**TCDM_06646 (RRM domain-containing protein), Trypanosoma cruzi [V5BKV0]**

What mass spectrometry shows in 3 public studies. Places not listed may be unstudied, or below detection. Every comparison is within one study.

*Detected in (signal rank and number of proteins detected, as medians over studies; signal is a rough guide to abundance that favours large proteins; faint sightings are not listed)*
* cultured cells | #750 of 3200 (3 studies, 700 to 1100)
* cultured cells (Trypanosoma cruzi with Rattus norvegicus) | #780 of 3100 (1 study)
* cultured cells | #1200 of 1900 (1 study)

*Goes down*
* metacyclic trypomastigotes vs epimastigotes [Trypanosoma cruzi Sylvio X10 metacyclic trypomastigotes purified from culture vs Trypanosoma cruzi Sylvio X10 epimastigotes from axenic culture]: 2.1-fold (n=4)